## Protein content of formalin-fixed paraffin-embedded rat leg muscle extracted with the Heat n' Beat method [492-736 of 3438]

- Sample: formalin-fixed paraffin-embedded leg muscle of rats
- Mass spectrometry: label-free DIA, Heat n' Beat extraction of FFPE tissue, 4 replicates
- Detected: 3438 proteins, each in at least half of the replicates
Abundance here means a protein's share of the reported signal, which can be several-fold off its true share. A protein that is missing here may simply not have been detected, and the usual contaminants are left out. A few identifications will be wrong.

| rank | gene | protein name | abundance (ppm) | seen in |
| --- | --- | --- | --- | --- |
| 492 | Fkbp2 | peptidylprolyl isomerase | 80 | 4/4 |
| 493 | Cma1 | Chymase | 80 | 4/4 |
| 494 | Pabpc4 | Polyadenylate-binding protein | 80 | 4/4 |
| 495 | Dpt | Dermatopontin | 80 | 4/4 |
| 496 | G6pc1 |  | 80 | 4/4 |
| 497 | Phkb | Phosphorylase b kinase regulatory subunit | 79 | 4/4 |
| 498 | Myl12a |  | 79 | 4/4 |
| 499 | Srsf5 | Serine/arginine-rich splicing factor 5 | 79 | 4/4 |
| 500 | Ckmt1 | Creatine kinase U-type, mitochondrial | 78 | 4/4 |
| 501 | Sri | Sorcin | 78 | 4/4 |
| 502 | Eif2s1 | Eukaryotic translation initiation factor 2 subunit 1 | 78 | 4/4 |
| 503 | Vat1 | Synaptic vesicle membrane protein VAT-1 homolog | 78 | 4/4 |
| 504 | Gpx1 | Glutathione peroxidase 1 | 77 | 4/4 |
| 505 | Dnpep | Aspartyl aminopeptidase | 77 | 4/4 |
| 506 | Rab11b | Ras-related protein Rab-11B | 77 | 4/4 |
| 507 | Hnrnpf | Heterogeneous nuclear ribonucleoprotein F | 77 | 4/4 |
| 508 | Gpd2 | Glycerol-3-phosphate dehydrogenase, mitochondrial | 77 | 4/4 |
| 509 | ENSRNOG00000070978 |  | 77 | 4/4 |
| 510 | Cct3 | T-complex protein 1 subunit gamma | 76 | 4/4 |
| 511 | Sh3bgr | SH3 domain binding glutamate-rich protein | 76 | 4/4 |
| 512 | Cacnb1 | Voltage-dependent L-type calcium channel subunit beta-1 | 76 | 4/4 |
| 513 | Lmnb1 | Lamin-B1 | 76 | 4/4 |
| 514 | Dpysl2 | Dihydropyrimidinase-related protein 2 | 76 | 4/4 |
| 515 | Fau | Small ribosomal subunit protein eS30 | 75 | 4/4 |
| 516 | Myh11 | Myosin-10 | 75 | 4/4 |
| 517 | Cacna1s | Voltage-dependent L-type calcium channel subunit alpha-1S | 75 | 4/4 |
| 518 | Rps24 | Small ribosomal subunit protein eS24 | 75 | 4/4 |
| 519 | Serpinh1 |  | 75 | 4/4 |
| 520 | Rpl30 | Large ribosomal subunit protein eL30 | 75 | 4/4 |
| 521 | Lmcd1 | LIM and cysteine-rich domains protein 1 | 75 | 4/4 |
| 522 | Nt5c1a | 5'-nucleotidase, cytosolic IA | 74 | 4/4 |
| 523 | Rpl21 | Large ribosomal subunit protein eL21 | 74 | 4/4 |
| 524 | Hnrnpm | Heterogeneous nuclear ribonucleoprotein M | 74 | 4/4 |
| 525 | Tkt | Transketolase | 74 | 4/4 |
| 526 | Coq9 | Ubiquinone biosynthesis protein COQ9, mitochondrial | 74 | 4/4 |
| 527 | Psmb6 | Proteasome subunit beta type-6 | 74 | 4/4 |
| 528 | Rps17 | Small ribosomal subunit protein eS17 | 74 | 4/4 |
| 529 | Ndufa2 |  | 73 | 4/4 |
| 530 | Nexn | Nexilin (F actin binding protein) | 73 | 4/4 |
| 531 | Pdia6 | Protein disulfide-isomerase A6 | 73 | 4/4 |
| 532 | Samm50 | Sorting and assembly machinery component 50 homolog | 73 | 4/4 |
| 533 | Tubb3 | Tubulin beta-3 chain | 73 | 4/4 |
| 534 | ENSRNOG00000065048 |  | 73 | 4/4 |
| 535 | Ddx39b | Spliceosome RNA helicase Ddx39b | 73 | 4/4 |
| 536 | Ube2d3 | Ubiquitin-conjugating enzyme E2 D3 | 73 | 4/4 |
| 537 | Ptms | Parathymosin | 72 | 4/4 |
| 538 | Dhrs7c | Dehydrogenase/reductase SDR family member 7C | 72 | 4/4 |
| 539 | Ndufa10 | NADH dehydrogenase [ubiquinone] 1 alpha subcomplex subunit 10, mitochondrial | 72 | 4/4 |
| 540 | Tubb2a | Tubulin beta-2A chain | 72 | 4/4 |
| 541 | Ssr4 | Translocon-associated protein subunit delta | 72 | 4/4 |
| 542 | Gda | Guanine deaminase | 72 | 4/4 |
| 543 | Ndufb11 | NADH dehydrogenase [ubiquinone] 1 beta subcomplex subunit 11, mitochondrial | 72 | 4/4 |
| 544 | Tagln | Transgelin | 71 | 4/4 |
| 545 | Phb2 | Prohibitin-2 | 71 | 4/4 |
| 546 | Csrp3 | Cysteine and glycine-rich protein 3 | 71 | 4/4 |
| 547 | Pgp | Glycerol-3-phosphate phosphatase | 71 | 4/4 |
| 548 | Glud1 | Glutamate dehydrogenase 1, mitochondrial | 71 | 4/4 |
| 549 | Arpc4 | Actin-related protein 2/3 complex subunit 4 | 71 | 4/4 |
| 550 | Pfn2 | Profilin-2 | 71 | 4/4 |
| 551 | Hnrnpab | Heterogeneous nuclear ribonucleoprotein A/B | 71 | 4/4 |
| 552 | Ndufa3 | NADH dehydrogenase [ubiquinone] 1 alpha subcomplex subunit 3 | 70 | 4/4 |
| 553 | Rpl3 | Large ribosomal subunit protein uL3 | 70 | 4/4 |
| 554 | Phka1 | Phosphorylase b kinase regulatory subunit | 70 | 4/4 |
| 555 | Ddx5 |  | 70 | 4/4 |
| 556 | Cct2 | T-complex protein 1 subunit beta | 69 | 4/4 |
| 557 | Adipoq |  | 69 | 4/4 |
| 558 | Pdlim1 | PDZ and LIM domain protein 1 | 69 | 4/4 |
| 559 | Map4 | Microtubule-associated protein | 69 | 4/4 |
| 560 | Psmb4 | Proteasome subunit beta type-4 | 69 | 4/4 |
| 561 | Slc25a12 | Solute carrier family 25 member 12 | 69 | 4/4 |
| 562 | Vapb | Vesicle-associated membrane protein-associated protein B | 69 | 4/4 |
| 563 | Adsl | Adenylosuccinate lyase | 69 | 4/4 |
| 564 | Pa2g4 | Proliferation-associated protein 2G4 | 69 | 4/4 |
| 565 | Rab14 | Ras-related protein Rab-14 | 68 | 4/4 |
| 566 | Rpl7-ps3 | Ab2-073 | 68 | 4/4 |
| 567 | Sptbn1 | Spectrin beta chain | 68 | 4/4 |
| 568 | Tnxb | Tenascin XB | 68 | 4/4 |
| 569 | Myom3 | Myomesin-3 | 68 | 4/4 |
| 570 | Fkbp3 | peptidylprolyl isomerase | 68 | 4/4 |
| 571 | Psma7 | Proteasome subunit alpha type | 68 | 4/4 |
| 572 | Synm | Synemin | 68 | 4/4 |
| 573 | Pbxip1 | Pre-B-cell leukemia transcription factor-interacting protein 1 | 67 | 4/4 |
| 574 | Gars1 | Glycine--tRNA ligase | 67 | 4/4 |
| 575 | Tubb6 |  | 67 | 4/4 |
| 576 | Tmem109 | Voltage-gated monoatomic cation channel TMEM109 | 66 | 4/4 |
| 577 | Ndufab1 | Acyl carrier protein | 66 | 4/4 |
| 578 | Psma5 | Proteasome subunit alpha type | 66 | 4/4 |
| 579 | Cisd1 | CDGSH iron-sulfur domain-containing protein 1 | 66 | 4/4 |
| 580 | Pnp | Purine nucleoside phosphorylase | 66 | 4/4 |
| 581 | Pcmt1 | Protein-L-isoaspartate(D-aspartate) O-methyltransferase | 65 | 4/4 |
| 582 | Aprt | Adenine phosphoribosyltransferase | 65 | 4/4 |
| 583 | Rap1b | Ras-related protein Rap-1b | 65 | 4/4 |
| 584 | Cct5 | T-complex protein 1 subunit epsilon | 65 | 4/4 |
| 585 | Cap1 | Adenylyl cyclase-associated protein 1 | 65 | 4/4 |
| 586 | Rps10 | Small ribosomal subunit protein eS10 | 65 | 4/4 |
| 587 | Ddost | Dolichyl-diphosphooligosaccharide--protein glycosyltransferase 48 kDa subunit | 65 | 4/4 |
| 588 | Sgca | Sarcoglycan, alpha | 65 | 4/4 |
| 589 | Gsto1 | Glutathione S-transferase omega-1 | 64 | 4/4 |
| 590 | Cat | Catalase | 64 | 4/4 |
| 591 | Pepd | Xaa-Pro dipeptidase | 64 | 4/4 |
| 592 | Hnrnpc |  | 64 | 4/4 |
| 593 | Pgk2 | Phosphoglycerate kinase | 64 | 4/4 |
| 594 | Serpina3l | Serine protease inhibitor A3L | 63 | 4/4 |
| 595 | Gpt | Alanine aminotransferase 1 | 63 | 4/4 |
| 596 | Aspn |  | 63 | 4/4 |
| 597 | Elob | Elongin-B | 63 | 4/4 |
| 598 | Itgb1 | Integrin beta | 63 | 4/4 |
| 599 | Mpst | 3-mercaptopyruvate sulfurtransferase | 62 | 4/4 |
| 600 | Hprt1 | Hypoxanthine-guanine phosphoribosyltransferase | 62 | 4/4 |
| 601 | Mtdh | Protein LYRIC | 62 | 4/4 |
| 602 | Serpina3k | Serine protease inhibitor A3K | 62 | 4/4 |
| 603 | Aifm1 | Apoptosis-inducing factor 1, mitochondrial | 61 | 4/4 |
| 604 | Anxa1 | Annexin A1 | 61 | 4/4 |
| 605 | Col6a6 | Collagen type VI alpha 6 chain | 61 | 4/4 |
| 606 | Etfdh |  | 61 | 4/4 |
| 607 | Stip1 | Stress-induced-phosphoprotein 1 | 61 | 4/4 |
| 608 | Ndufa7 | NADH dehydrogenase [ubiquinone] 1 alpha subcomplex subunit 7 | 61 | 4/4 |
| 609 | Pcbp3 | Poly(rC) binding protein 3 | 61 | 4/4 |
| 610 | A1m | Alpha-1-macroglobulin | 61 | 4/4 |
| 611 | B2m | Beta-2-microglobulin | 61 | 4/4 |
| 612 | Myoz2 | Myozenin 2 | 61 | 4/4 |
| 613 | Camk2b | calcium/calmodulin-dependent protein kinase | 61 | 4/4 |
| 614 | Atp1b1 | Sodium/potassium-transporting ATPase subunit beta-1 | 60 | 4/4 |
| 615 | Gmpr | GMP reductase | 60 | 4/4 |
| 616 | Npepps | Aminopeptidase | 60 | 4/4 |
| 617 | Tcp1 | T-complex protein 1 subunit alpha | 60 | 4/4 |
| 618 | Cct6a | T-complex protein 1 subunit zeta | 60 | 4/4 |
| 619 | Blvrb | Flavin reductase (NADPH) | 60 | 4/4 |
| 620 | Bsg | Basigin | 60 | 4/4 |
| 621 | Pcyox1 | Prenylcysteine oxidase 1 | 60 | 4/4 |
| 622 | Cct7 | T-complex protein 1 subunit eta | 60 | 4/4 |
| 623 | Atp5mk | ATP synthase F(0) complex subunit k, mitochondrial | 60 | 4/4 |
| 624 | Psmb2 | Proteasome subunit beta type-2 | 60 | 4/4 |
| 625 | Cd36 | Platelet glycoprotein 4 | 60 | 4/4 |
| 626 | Fgb | Fibrinogen beta chain | 59 | 4/4 |
| 627 | Rpn1 | Dolichyl-diphosphooligosaccharide--protein glycosyltransferase subunit 1 | 59 | 4/4 |
| 628 | Tbca | Tubulin-specific chaperone A | 59 | 4/4 |
| 629 | Lcp1 |  | 59 | 4/4 |
| 630 | Cct4 | T-complex protein 1 subunit delta | 59 | 4/4 |
| 631 | Arpc3 | Actin-related protein 2/3 complex subunit 3 | 59 | 4/4 |
| 632 | Ndufs6l1 |  | 59 | 4/4 |
| 633 | Kpnb1 | Importin subunit beta-1 | 59 | 4/4 |
| 634 | Psma4 | Proteasome subunit alpha type-4 | 59 | 4/4 |
| 635 | Tpt1 | Translationally-controlled tumor protein | 59 | 4/4 |
| 636 | Bcat2 | Branched-chain-amino-acid aminotransferase, mitochondrial | 59 | 4/4 |
| 637 | Canx | Calnexin | 59 | 4/4 |
| 638 | Ddt | D-dopachrome decarboxylase | 59 | 4/4 |
| 639 | A1i3 | Alpha-1-inhibitor 3 | 59 | 4/4 |
| 640 | Ndufb9 | NADH dehydrogenase [ubiquinone] 1 beta subcomplex subunit 9 | 59 | 4/4 |
| 641 | Hspb7 | Heat shock protein beta-7 | 59 | 4/4 |
| 642 | Sec31a | Protein transport protein Sec31A | 58 | 4/4 |
| 643 | Psma2 | Proteasome subunit alpha type-2 | 58 | 4/4 |
| 644 | Prkar1a | cAMP-dependent protein kinase type I-alpha regulatory subunit | 58 | 4/4 |
| 645 | Ces1dl1 | Carboxylic ester hydrolase | 58 | 4/4 |
| 646 | Psmc2 | 26S proteasome regulatory subunit 7 | 58 | 4/4 |
| 647 | Cmbl | Carboxymethylenebutenolidase homolog | 58 | 4/4 |
| 648 | Atic | Bifunctional purine biosynthesis protein ATIC | 58 | 4/4 |
| 649 | Rad23b | UV excision repair protein RAD23 homolog B | 58 | 4/4 |
| 650 | Hnrnph2 | Heterogeneous nuclear ribonucleoprotein H2 | 57 | 4/4 |
| 651 | Ddb1 | Damage-specific DNA binding protein 1 | 57 | 4/4 |
| 652 | Anp32a | Acidic leucine-rich nuclear phosphoprotein 32 family member A | 57 | 4/4 |
| 653 | Arl6ip5 | PRA1 family protein 3 | 57 | 4/4 |
| 654 | St13 | Hsc70-interacting protein | 57 | 4/4 |
| 655 | Uqcrh | Cytochrome b-c1 complex subunit 6, mitochondrial | 57 | 4/4 |
| 656 | Grhpr | Glyoxylate reductase/hydroxypyruvate reductase | 56 | 4/4 |
| 657 | Btf3 | Transcription factor BTF3 | 56 | 4/4 |
| 658 | Ndufb10 | NADH dehydrogenase [ubiquinone] 1 beta subcomplex subunit 10 | 56 | 4/4 |
| 659 | Mprip | Myosin phosphatase Rho-interacting protein | 56 | 4/4 |
| 660 | Chdh | Choline dehydrogenase, mitochondrial | 56 | 3/4 |
| 661 | Pacsin3 | Protein kinase C and casein kinase substrate in neurons 3 | 56 | 4/4 |
| 662 | Qdpr | Dihydropteridine reductase | 56 | 4/4 |
| 663 | Ndufb5 | NADH dehydrogenase [ubiquinone] 1 beta subcomplex subunit 5, mitochondrial | 56 | 4/4 |
| 664 | Phkg1 | Phosphorylase b kinase gamma catalytic chain, skeletal muscle/heart isoform | 56 | 4/4 |
| 665 | Rpl10al1 | Ribosomal protein | 56 | 4/4 |
| 666 | Mlec | Malectin | 56 | 4/4 |
| 667 | Ssr1 | Translocon-associated protein subunit alpha | 56 | 4/4 |
| 668 | Cyrib | CYFIP related Rac1 interactor B | 56 | 4/4 |
| 669 | Hmgb1 | High mobility group protein B1 | 56 | 4/4 |
| 670 | Fth1 |  | 55 | 4/4 |
| 671 | Phb1 | Prohibitin 1 | 55 | 4/4 |
| 672 | Col15a1 | Collagen type XV alpha 1 chain | 55 | 4/4 |
| 673 | Pfkl | ATP-dependent 6-phosphofructokinase, liver type | 55 | 4/4 |
| 674 | Fbln5 | Fibulin-5 | 55 | 4/4 |
| 675 | Hspa4 | Heat shock 70 kDa protein 4 | 55 | 4/4 |
| 676 | Rhoa | Transforming protein RhoA | 55 | 4/4 |
| 677 | Dtna | Dystrobrevin | 55 | 4/4 |
| 678 | Prr33 | Proline rich 33 | 55 | 4/4 |
| 679 | Ybx1-ps20 | Y box binding protein 1, pseudogene 20 | 55 | 4/4 |
| 680 | Apoa1 | Apolipoprotein A-I | 55 | 4/4 |
| 681 | Rab1b | small monomeric GTPase | 55 | 4/4 |
| 682 | Actg1 | Actin, cytoplasmic 2 | 55 | 4/4 |
| 683 | Dync1h1 | Cytoplasmic dynein 1 heavy chain 1 | 55 | 4/4 |
| 684 | Dysf | Dysferlin | 55 | 4/4 |
| 685 | Cd59 | CD59 glycoprotein | 55 | 4/4 |
| 686 | Acot13 | Acyl-CoA thioesterase 13 | 55 | 4/4 |
| 687 | Idh1 | Isocitrate dehydrogenase [NADP] cytoplasmic | 55 | 4/4 |
| 688 | Psma6 | Proteasome subunit alpha type-6 | 55 | 4/4 |
| 689 | Dmd | Dystrophin | 54 | 4/4 |
| 690 | Ahsg | Alpha-2-HS-glycoprotein | 54 | 4/4 |
| 691 | Smtnl1 | Smoothelin-like 1 | 54 | 4/4 |
| 692 | Paics | Bifunctional phosphoribosylaminoimidazole carboxylase/phosphoribosylaminoimidazole succinocarboxamide synthetase | 54 | 4/4 |
| 693 | Prkaca | cAMP-dependent protein kinase catalytic subunit alpha | 54 | 4/4 |
| 694 | Hhatl | Hedgehog acyltransferase-like | 54 | 4/4 |
| 695 | Hnrnpr | Heterogeneous nuclear ribonucleoprotein Q | 54 | 4/4 |
| 696 | Psmc5 | 26S proteasome regulatory subunit 8 | 54 | 4/4 |
| 697 | Cav1 | Caveolin-1 | 53 | 4/4 |
| 698 | Rab7a | Ras-related protein Rab-7a | 53 | 4/4 |
| 699 | Akr1e2 | 1,5-anhydro-D-fructose reductase | 53 | 4/4 |
| 700 | Akr1a1 | Aldo-keto reductase family 1 member A1 | 53 | 4/4 |
| 701 | Cap2 | Adenylyl cyclase-associated protein 2 | 53 | 4/4 |
| 702 | Tmsb10 | Thymosin beta-10 | 52 | 4/4 |
| 703 | Rab10 | small monomeric GTPase | 52 | 4/4 |
| 704 | Ttn |  | 52 | 4/4 |
| 705 | Actr2 | Actin-related protein 2 | 52 | 4/4 |
| 706 | Pfkp | ATP-dependent 6-phosphofructokinase | 52 | 4/4 |
| 707 | Sptan1 | Spectrin alpha chain, non-erythrocytic 1 | 52 | 4/4 |
| 708 | Set | Protein SET | 52 | 4/4 |
| 709 | Q00728 | Histone H2A type 4 | 52 | 4/4 |
| 710 | Ezr | Ezrin | 52 | 4/4 |
| 711 | Hnrnpl | Heterogeneous nuclear ribonucleoprotein L | 51 | 4/4 |
| 712 | Gc | Vitamin D-binding protein | 51 | 4/4 |
| 713 | Psmb5 | Proteasome subunit beta | 51 | 4/4 |
| 714 | Macroh2a1 | Core histone macro-H2A.1 | 51 | 4/4 |
| 715 | Rpn2 | Dolichyl-diphosphooligosaccharide--protein glycosyltransferase subunit 2 | 51 | 4/4 |
| 716 | Eprs1 | Bifunctional glutamate/proline--tRNA ligase | 51 | 4/4 |
| 717 | Ywhah | 14-3-3 protein eta | 51 | 4/4 |
| 718 | Capns1 | Calpain small subunit 1 | 51 | 4/4 |
| 719 | Rac1 | Ras-related C3 botulinum toxin substrate 1 | 51 | 4/4 |
| 720 | Pura | Purine rich element binding protein A | 51 | 4/4 |
| 721 | Rbm3 | RNA-binding protein 3 | 51 | 4/4 |
| 722 | Cpq | Carboxypeptidase Q | 51 | 4/4 |
| 723 | Krt19 | Keratin, type I cytoskeletal 19 | 51 | 4/4 |
| 724 | Ppa1 |  | 51 | 4/4 |
| 725 | Vars1 | Valine--tRNA ligase | 50 | 4/4 |
| 726 | Camk2d | Calcium/calmodulin-dependent protein kinase type II subunit delta | 50 | 4/4 |
| 727 | Lman1 | Lectin, mannose-binding, 1 | 50 | 4/4 |
| 728 | Palld | Palladin, cytoskeletal associated protein | 50 | 4/4 |
| 729 | Hp1bp3 | Heterochromatin protein 1-binding protein 3 | 50 | 4/4 |
| 730 | Tln1 | Talin 1 | 50 | 4/4 |
| 731 | Ddx3x | RNA helicase | 50 | 4/4 |
| 732 | Sub1 | Activated RNA polymerase II transcriptional coactivator p15 | 50 | 4/4 |
| 733 | Acads | Short-chain specific acyl-CoA dehydrogenase, mitochondrial | 50 | 4/4 |
| 734 | Tcap | Titin-cap | 50 | 4/4 |
| 735 | Aga | N(4)-(Beta-N-acetylglucosaminyl)-L-asparaginase | 50 | 4/4 |
| 736 | Ncl | Nucleolin | 49 | 4/4 |